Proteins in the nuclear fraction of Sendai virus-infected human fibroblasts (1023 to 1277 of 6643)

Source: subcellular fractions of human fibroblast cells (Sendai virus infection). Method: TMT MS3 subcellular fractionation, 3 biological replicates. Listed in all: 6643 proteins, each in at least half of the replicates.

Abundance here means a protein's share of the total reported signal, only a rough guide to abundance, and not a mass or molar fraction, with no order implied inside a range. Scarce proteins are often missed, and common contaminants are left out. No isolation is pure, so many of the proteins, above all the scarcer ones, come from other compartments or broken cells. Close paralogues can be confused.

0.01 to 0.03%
• ABCC1 Multidrug resistance-associated protein 1 | usual location: cell membrane and basolateral cell membrane
• ABCD3 ATP-binding cassette sub-family D member 3 | usual location: peroxisome
• ACADM Medium-chain specific acyl-CoA dehydrogenase, mitochondrial | usual location: mitochondrion
• ACOT9 Acyl-coenzyme A thioesterase 9, mitochondrial | usual location: mitochondrion
• ACOX1 Peroxisomal acyl-coenzyme A oxidase 1 | usual location: peroxisome
• ACTL6A Actin-like protein 6A | usual location: nucleus
• ADAM9 Disintegrin and metalloproteinase domain-containing protein 9 | usual location: cell membrane and secreted
• AGK Acylglycerol kinase, mitochondrial | usual location: mitochondrion
• AKAP13 A-kinase anchor protein 13 | usual location: cytoplasm and cytosol
• ANKHD1 Ankyrin repeat and KH domain-containing protein 1 | usual location: cytoplasm
• ANO10 Anoctamin-10 | usual location: cell membrane
• AP2A2 AP-2 complex subunit alpha-2 | usual location: cell membrane and membrane
• AP3B1 AP-3 complex subunit beta-1 | usual location: cytoplasmic vesicle and clathrin-coated vesicle membrane
• AP3D1 AP-3 complex subunit delta-1 | usual location: cytoplasm and Golgi
• ARCN1 Coatomer subunit delta | usual location: cytoplasm and Golgi
• ARID1B AT-rich interactive domain-containing protein 1B | usual location: nucleus
• ARPC1B Actin-related protein 2/3 complex subunit 1B | usual location: cytoplasm and cytoskeleton
• ATP1B3 Sodium/potassium-transporting ATPase subunit beta-3 | usual location: apical cell membrane and basolateral cell membrane
• ATP5PO ATP synthase peripheral stalk subunit OSCP, mitochondrial | usual location: mitochondrion
• BAIAP2 BAR/IMD domain-containing adapter protein 2 | usual location: cytoplasm and membrane
• BCL2L2 Bcl-2-like protein 2 | usual location: mitochondrion
• C1QBP Complement component 1 Q subcomponent-binding protein, mitochondrial | usual location: mitochondrion and nucleus
• CACYBP Calcyclin-binding protein | usual location: nucleus and cytoplasm
• CAD Multifunctional protein CAD | usual location: cytoplasm and nucleus
• CAPN2 Calpain-2 catalytic subunit | usual location: cytoplasm and cell membrane
• CDC27 Cell division cycle protein 27 homolog | usual location: nucleus and cytoplasm
• CDC40 Pre-mRNA-processing factor 17 | usual location: nucleus
• CDH11 Cadherin-11 | usual location: cell membrane
• CDK5RAP3 CDK5 regulatory subunit-associated protein 3 | usual location: endoplasmic reticulum and cytoplasm
• CHAF1B Chromatin assembly factor 1 subunit B | usual location: nucleus and cytoplasm
• CHD2 Chromodomain-helicase-DNA-binding protein 2 | usual location: nucleus
• CIRBP Cold-inducible RNA-binding protein | usual location: nucleus and nucleoplasm
• CMAS N-acylneuraminate cytidylyltransferase | usual location: nucleus
• CMTR1 Cap-specific mRNA (nucleoside-2'-O-)-methyltransferase 1 | usual location: nucleus
• CNP 2',3'-cyclic-nucleotide 3'-phosphodiesterase | usual location: membrane and melanosome
• COPS2 COP9 signalosome complex subunit 2 | usual location: cytoplasm and nucleus
• CORO1B Coronin-1B | usual location: cytoplasm and cytoskeleton
• CPOX Oxygen-dependent coproporphyrinogen-III oxidase, mitochondrial | usual location: mitochondrion
• CRIM1 Cysteine-rich motor neuron 1 protein | usual location: secreted and cell membrane
• CRNKL1 Crooked neck-like protein 1 | usual location: nucleus
• CSE1L Exportin-2 | usual location: cytoplasm and nucleus
• CSNK2A1 Casein kinase II subunit alpha | usual location: nucleus
• CUL3 Cullin-3 | usual location: nucleus and Golgi
• CUL5 Cullin-5 | usual location: nucleus
• DAP3 Small ribosomal subunit protein mS29 | usual location: mitochondrion
• DARS1 Aspartate--tRNA ligase, cytoplasmic | usual location: cytoplasm and cytosol
• DAZAP1 DAZ-associated protein 1 | usual location: cytoplasm and nucleus
• DDB2 DNA damage-binding protein 2 | usual location: nucleus and chromosome
• DDOST Dolichyl-diphosphooligosaccharide--protein glycosyltransferase 48 kDa subunit | usual location: endoplasmic reticulum
• DDX39A ATP-dependent RNA helicase DDX39A | usual location: nucleus and cytoplasm
• DDX41 Probable ATP-dependent RNA helicase DDX41 | usual location: nucleus and cytoplasm
• DDX56 Probable ATP-dependent RNA helicase DDX56 | usual location: nucleus and nucleolus
• DDX6 Probable ATP-dependent RNA helicase DDX6 | usual location: cytoplasm and p-body
• DHX29 ATP-dependent RNA helicase DHX29 | usual location: cytoplasm
• DHX36 ATP-dependent DNA/RNA helicase DHX36 | usual location: nucleus and cytoplasm
• DLAT Dihydrolipoyllysine-residue acetyltransferase component of pyruvate dehydrogenase complex, mitochondrial | usual location: mitochondrion
• DNAJB12 DnaJ homolog subfamily B member 12 | usual location: endoplasmic reticulum and nucleus
• DPYSL3 Dihydropyrimidinase-related protein 3 | usual location: cytoplasm and cell projection
• DTX3L E3 ubiquitin-protein ligase DTX3L | usual location: cytoplasm and nucleus
• DYNC1LI1 Cytoplasmic dynein 1 light intermediate chain 1 | usual location: cytoplasm and chromosome
• ECE1 Endothelin-converting enzyme 1 | usual location: cell membrane
• ECT2 Protein ECT2 | usual location: nucleus and cytoplasm
• EHMT1 Histone-lysine N-methyltransferase EHMT1 | usual location: nucleus and chromosome
• EIF2S1 Eukaryotic translation initiation factor 2 subunit 1 | usual location: cytoplasm and stress granule
• EIF3F Eukaryotic translation initiation factor 3 subunit F | usual location: cytoplasm
• EIF3G Eukaryotic translation initiation factor 3 subunit G | usual location: cytoplasm and nucleus
• EIF3H Eukaryotic translation initiation factor 3 subunit H | usual location: cytoplasm
• EIF4G3 Eukaryotic translation initiation factor 4 gamma 3
• ELAC2 Zinc phosphodiesterase ELAC protein 2 | usual location: mitochondrion and nucleus
• ELOA Elongin-A | usual location: nucleus
• EMILIN1 EMILIN-1 | usual location: secreted and extracellular space
• EP400 E1A-binding protein p400 | usual location: nucleus
• ERLIN2 Erlin-2 | usual location: endoplasmic reticulum
• ERO1A ERO1-like protein alpha | usual location: endoplasmic reticulum and Golgi
• ESF1 ESF1 homolog | usual location: nucleus and nucleolus
• ESYT2 Extended synaptotagmin-2 | usual location: cell membrane and endoplasmic reticulum
• ETFA Electron transfer flavoprotein subunit alpha, mitochondrial | usual location: mitochondrion
• EWSR1 RNA-binding protein EWS | usual location: nucleus and cytoplasm
• EXOC4 Exocyst complex component 4 | usual location: midbody and midbody ring
• EXOSC7 Exosome complex component RRP42 | usual location: nucleus and nucleolus
• FIP1L1 Pre-mRNA 3'-end-processing factor FIP1 | usual location: nucleus
• FLOT1 Flotillin-1 | usual location: cell membrane and endosome
• FOXK1 Forkhead box protein K1 | usual location: nucleus and cytoplasm
• FXR1 RNA-binding protein FXR1 | usual location: cytoplasm and cytoplasmic ribonucleoprotein granule
• G3BP2 Ras GTPase-activating protein-binding protein 2 | usual location: cytoplasm and stress granule
• GLE1 mRNA export factor GLE1 | usual location: nucleus and cytoplasm
• GNAI2 Guanine nucleotide-binding protein G(i) subunit alpha-2 | usual location: cytoplasm and cytoskeleton
• GRSF1 G-rich sequence factor 1 | usual location: mitochondrion and cytoplasm
• GSPT1 Eukaryotic peptide chain release factor GTP-binding subunit ERF3A
• GTF3C5 General transcription factor 3C polypeptide 5 | usual location: nucleus
• H2AC11 Histone H2A type 1 | usual location: nucleus and chromosome
• HADH Hydroxyacyl-coenzyme A dehydrogenase, mitochondrial | usual location: mitochondrion
• HDGF Hepatoma-derived growth factor | usual location: nucleus and cytoplasm
• HMGN3 High mobility group nucleosome-binding domain-containing protein 3 | usual location: nucleus
• IARS1 Isoleucine--tRNA ligase, cytoplasmic | usual location: cytoplasm and cytosol
• IDH3A Isocitrate dehydrogenase [NAD] subunit alpha, mitochondrial | usual location: mitochondrion
• IGF2BP1 Insulin-like growth factor 2 mRNA-binding protein 1 | usual location: nucleus and cytoplasm
• IGF2BP3 Insulin-like growth factor 2 mRNA-binding protein 3 | usual location: nucleus and cytoplasm
• ILKAP Integrin-linked kinase-associated serine/threonine phosphatase 2C | usual location: cytoplasm
• INTS6 Integrator complex subunit 6 | usual location: nucleus and chromosome
• IQGAP3 Ras GTPase-activating-like protein IQGAP3
• ITGA3 Integrin alpha-3 | usual location: cell membrane and cell projection
• ITPRIP Inositol 1,4,5-trisphosphate receptor-interacting protein | usual location: cell membrane and nucleus
• ITSN1 Intersectin-1 | usual location: endomembrane system and synapse
• IWS1 Protein IWS1 homolog | usual location: nucleus
• JMJD1C Probable JmjC domain-containing histone demethylation protein 2C | usual location: nucleus
• KIAA1217 Sickle tail protein homolog | usual location: cytoplasm and cytoskeleton
• KIF22 Kinesin-like protein KIF22 | usual location: nucleus and cytoplasm
• KIF5B Kinesin-1 heavy chain | usual location: cytoplasm and cytoskeleton
• KRI1 Protein KRI1 homolog
• LAS1L Ribosomal biogenesis protein LAS1L | usual location: nucleus and nucleolus
• LBR Delta(14)-sterol reductase LBR | usual location: nucleus and endoplasmic reticulum
• LMAN2 Vesicular integral-membrane protein VIP36 | usual location: endoplasmic reticulum and Golgi
• MAGED2 Melanoma-associated antigen D2
• MBD2 Methyl-CpG-binding domain protein 2 | usual location: nucleus and chromosome
• MED12 Mediator of RNA polymerase II transcription subunit 12 | usual location: nucleus
• MEPCE 7SK snRNA methylphosphate capping enzyme | usual location: nucleus
• MET Hepatocyte growth factor receptor | usual location: membrane and secreted
• METAP2 Methionine aminopeptidase 2 | usual location: cytoplasm
• MICAL3 [F-actin]-monooxygenase MICAL3 | usual location: cytoplasm and cell cortex
• MLH1 DNA mismatch repair protein Mlh1 | usual location: nucleus and chromosome
• MMP14 Matrix metalloproteinase-14 | usual location: cell membrane and melanosome
• MOV10 Helicase MOV-10 | usual location: cytoplasm and p-body
• MRC2 C-type mannose receptor 2 | usual location: membrane
• MRPL39 Large ribosomal subunit protein mL39 | usual location: mitochondrion
• MTHFD2 Bifunctional methylenetetrahydrofolate dehydrogenase/cyclohydrolase, mitochondrial | usual location: mitochondrion
• MYCBP2 E3 ubiquitin-protein ligase MYCBP2 | usual location: nucleus and cell projection
• MYL6B Myosin light chain 6B
• NAA15 N-alpha-acetyltransferase 15, NatA auxiliary subunit | usual location: cytoplasm and nucleus
• NCAPD2 Condensin complex subunit 1 | usual location: nucleus and cytoplasm
• NCAPG2 Condensin-2 complex subunit G2 | usual location: nucleus
• NCEH1 Neutral cholesterol ester hydrolase 1 | usual location: cell membrane and microsome
• NCKAP1 Nck-associated protein 1 | usual location: cell membrane and cell projection
• NCOA5 Nuclear receptor coactivator 5 | usual location: nucleus
• NDUFV1 NADH dehydrogenase [ubiquinone] flavoprotein 1, mitochondrial | usual location: mitochondrion
• NELFA Negative elongation factor A | usual location: nucleus
• NFKB1 Nuclear factor NF-kappa-B p105 subunit | usual location: cytoplasm and nucleus
• NIBAN2 Protein Niban 2 | usual location: cytoplasm and cytosol
• NOC2L Nucleolar complex protein 2 homolog | usual location: nucleus and nucleoplasm
• NOL6 Nucleolar protein 6 | usual location: nucleus and nucleolus
• NSA2 Ribosome biogenesis protein NSA2 homolog | usual location: nucleus and nucleolus
• NUDT21 Cleavage and polyadenylation specificity factor subunit 5 | usual location: nucleus and cytoplasm
• NUFIP2 FMR1-interacting protein NUFIP2 | usual location: nucleus and cytoplasm
• OSBPL3 Oxysterol-binding protein-related protein 3 | usual location: endoplasmic reticulum and cytoplasm
• OSBPL8 Oxysterol-binding protein-related protein 8 | usual location: endoplasmic reticulum and nucleus
• P3H2 Prolyl 3-hydroxylase 2 | usual location: endoplasmic reticulum and sarcoplasmic reticulum
• PACSIN2 Protein kinase C and casein kinase substrate in neurons protein 2 | usual location: cytoplasm and cytoskeleton
• PCF11 Pre-mRNA cleavage complex 2 protein Pcf11 | usual location: nucleus
• PDGFRB Platelet-derived growth factor receptor beta | usual location: cell membrane and cytoplasmic vesicle
• PDHA1 Pyruvate dehydrogenase E1 component subunit alpha, somatic form, mitochondrial | usual location: mitochondrion
• PDLIM4 PDZ and LIM domain protein 4 | usual location: cytoplasm and cytoskeleton
• PHF14 PHD finger protein 14 | usual location: nucleus and chromosome
• PHF2 Lysine-specific demethylase PHF2 | usual location: nucleus and nucleolus
• PHGDH D-3-phosphoglycerate dehydrogenase
• PKN2 Serine/threonine-protein kinase N2 | usual location: cytoplasm and nucleus
• PLIN3 Perilipin-3 | usual location: lipid droplet and endosome membrane
• PLXNA1 Plexin-A1 | usual location: cell membrane
• PNPLA6 Patatin-like phospholipase domain-containing protein 6 | usual location: endoplasmic reticulum
• POLD1 DNA polymerase delta catalytic subunit | usual location: nucleus
• POLR3A DNA-directed RNA polymerase III subunit RPC1 | usual location: nucleus and cytoplasm
• POTEF POTE ankyrin domain family member F | usual location: cytoplasm and cell cortex
• PPIF Peptidyl-prolyl cis-trans isomerase F, mitochondrial | usual location: mitochondrion
• PPP1R18 Phostensin | usual location: cytoplasm and cytoskeleton
• PPWD1 Peptidylprolyl isomerase domain and WD repeat-containing protein 1 | usual location: nucleus
• PQBP1 Polyglutamine-binding protein 1 | usual location: nucleus and cytoplasmic granule
• PRDX4 Peroxiredoxin-4 | usual location: cytoplasm and endoplasmic reticulum
• PRPF38B Pre-mRNA-splicing factor 38B | usual location: nucleus
• PSMA5 Proteasome subunit alpha type-5 | usual location: cytoplasm and nucleus
• PSMA6 Proteasome subunit alpha type-6 | usual location: cytoplasm and nucleus
• PSMD13 26S proteasome non-ATPase regulatory subunit 13
• PUM1 Pumilio homolog 1 | usual location: cytoplasm and p-body
• PXDN Peroxidasin homolog | usual location: secreted and extracellular space
• QKI KH domain-containing RNA-binding protein QKI | usual location: nucleus and cytoplasm
• RAE1 mRNA export factor RAE1 | usual location: cytoplasm and nucleus
• RBM19 Probable RNA-binding protein 19 | usual location: nucleus and nucleolus
• RBM34 RNA-binding protein 34 | usual location: nucleus and nucleolus
• RBM8A RNA-binding protein 8A | usual location: nucleus and cytoplasm
• RCN2 Reticulocalbin-2 | usual location: endoplasmic reticulum
• RDX Radixin | usual location: cell membrane and cytoplasm
• RFC2 Replication factor C subunit 2 | usual location: nucleus
• RFC3 Replication factor C subunit 3 | usual location: nucleus
• RFC5 Replication factor C subunit 5 | usual location: nucleus
• RMDN1 Regulator of microtubule dynamics protein 1 | usual location: cytoplasm and cytoskeleton
• RPL18 Large ribosomal subunit protein eL18 | usual location: cytoplasm and cytosol
• RPL19 Large ribosomal subunit protein eL19 | usual location: cytoplasm
• RPL22 Large ribosomal subunit protein eL22 | usual location: cytoplasm
• RPL7L1 Ribosomal protein uL30-like
• RPS14 Small ribosomal subunit protein uS11 | usual location: cytoplasm and nucleus
• RPS18 Small ribosomal subunit protein uS13 | usual location: cytoplasm
• RPS5 Small ribosomal subunit protein uS7 | usual location: cytoplasm and nucleus
• SARNP SAP domain-containing ribonucleoprotein | usual location: nucleus
• SCRIB Protein scribble homolog | usual location: cell membrane and cell junction
• SDAD1 Protein SDA1 homolog | usual location: nucleus and nucleolus
• SEC24C Protein transport protein Sec24C | usual location: cytoplasmic vesicle and copii-coated vesicle membrane
• SEC24D Protein transport protein Sec24D | usual location: cytoplasmic vesicle and copii-coated vesicle membrane
• SEC61A1 Protein transport protein Sec61 subunit alpha isoform 1 | usual location: endoplasmic reticulum
• SEH1L Nucleoporin SEH1 | usual location: chromosome and centromere
• SEPHS1 Selenide, water dikinase 1 | usual location: cell membrane and nucleus
• SEPTIN10 Septin-10 | usual location: cytoplasm and cytoskeleton
• SEPTIN8 Septin-8 | usual location: cytoplasm and cytoskeleton
• SET Protein SET | usual location: cytoplasm and cytosol
• SETD2 Histone-lysine N-methyltransferase SETD2 | usual location: nucleus and chromosome
• SETX Probable helicase senataxin | usual location: nucleus and nucleoplasm
• SGPL1 Sphingosine-1-phosphate lyase 1 | usual location: endoplasmic reticulum
• SHROOM3 Protein Shroom3 | usual location: cell junction and adherens junction
• SIPA1L1 Signal-induced proliferation-associated 1-like protein 1 | usual location: cytoplasm and cytoskeleton
• SLC4A1AP Kanadaptin | usual location: nucleus and cytoplasm
• SLK STE20-like serine/threonine-protein kinase | usual location: cytoplasm
• SMARCD2 SWI/SNF-related matrix-associated actin-dependent regulator of chromatin subfamily D member 2 | usual location: nucleus
• SNRPB2 U2 small nuclear ribonucleoprotein B'' | usual location: nucleus
• SNTB2 Beta-2-syntrophin | usual location: membrane and cytoplasmic vesicle
• SNX9 Sorting nexin-9 | usual location: cytoplasmic vesicle membrane and cell membrane
• SPTLC2 Serine palmitoyltransferase 2 | usual location: endoplasmic reticulum
• SRP14 Signal recognition particle 14 kDa protein | usual location: cytoplasm
• SRP9 Signal recognition particle 9 kDa protein | usual location: cytoplasm
• SRSF3 Serine/arginine-rich splicing factor 3 | usual location: nucleus and cytoplasm
• SRSF7 Serine/arginine-rich splicing factor 7 | usual location: nucleus and cytoplasm
• STK10 Serine/threonine-protein kinase 10 | usual location: cell membrane
• STXBP3 Syntaxin-binding protein 3 | usual location: cytoplasm and cytosol
• SUCLA2 Succinate--CoA ligase [ADP-forming] subunit beta, mitochondrial | usual location: mitochondrion
• SUCLG2 Succinate--CoA ligase [GDP-forming] subunit beta, mitochondrial | usual location: mitochondrion
• SURF6 Surfeit locus protein 6 | usual location: nucleus and nucleoplasm
• SVIL Supervillin | usual location: cell membrane and cytoplasm
• SYNM Synemin | usual location: cytoplasm and cytoskeleton
• TCEA1 Transcription elongation factor A protein 1 | usual location: nucleus
• TCF20 Transcription factor 20 | usual location: nucleus
• TEX10 Testis-expressed protein 10 | usual location: nucleus and nucleoplasm
• TFIP11 Tuftelin-interacting protein 11 | usual location: cytoplasm and nucleus
• THOC5 THO complex subunit 5 | usual location: nucleus and cytoplasm
• THYN1 Thymocyte nuclear protein 1 | usual location: nucleus
• TIAL1 Nucleolysin TIAR | usual location: nucleus and cytoplasm
• TMED2 Transmembrane emp24 domain-containing protein 2 | usual location: cytoplasmic vesicle membrane and cytoplasmic vesicle
• TNFAIP3 Tumor necrosis factor alpha-induced protein 3 | usual location: cytoplasm and nucleus
• TNPO1 Transportin-1 | usual location: cytoplasm and nucleus
• TNS3 Tensin-3 | usual location: cell junction and focal adhesion
• TPM4 Tropomyosin alpha-4 chain | usual location: cytoplasm and cytoskeleton
• TRIM33 E3 ubiquitin-protein ligase TRIM33 | usual location: nucleus
• TRMT6 tRNA (adenine(58)-N(1))-methyltransferase non-catalytic subunit TRM6 | usual location: nucleus
• UBA2 SUMO-activating enzyme subunit 2 | usual location: cytoplasm and nucleus
• USP48 Ubiquitin carboxyl-terminal hydrolase 48 | usual location: cytoplasm and nucleus
• UTP11 Probable U3 small nucleolar RNA-associated protein 11 | usual location: nucleus and nucleolus
• UTP15 U3 small nucleolar RNA-associated protein 15 homolog | usual location: nucleus and nucleolus
• UTP6 U3 small nucleolar RNA-associated protein 6 homolog | usual location: nucleus and nucleolus
• VAT1 Synaptic vesicle membrane protein VAT-1 homolog | usual location: cytoplasm and mitochondrion
• VDAC3 Non-selective voltage-gated ion channel VDAC3 | usual location: mitochondrion and membrane
• VIRMA Protein virilizer homolog | usual location: nucleus and nucleoplasm
• WDR33 pre-mRNA 3' end processing protein WDR33 | usual location: nucleus
• WDR82 WD repeat-containing protein 82 | usual location: nucleus and chromosome
• WTAP Pre-mRNA-splicing regulator WTAP | usual location: nucleus and nucleoplasm
• ZC3H4 Zinc finger CCCH domain-containing protein 4 | usual location: chromosome
• ZEB1 Zinc finger E-box-binding homeobox 1 | usual location: nucleus
• ZMYM4 Zinc finger MYM-type protein 4
• ZNF148 Zinc finger protein 148 | usual location: nucleus
• ZNFX1 NFX1-type zinc finger-containing protein 1 | usual location: mitochondrion and cytoplasm
• ZW10 Centromere/kinetochore protein zw10 homolog | usual location: cytoplasm and endoplasmic reticulum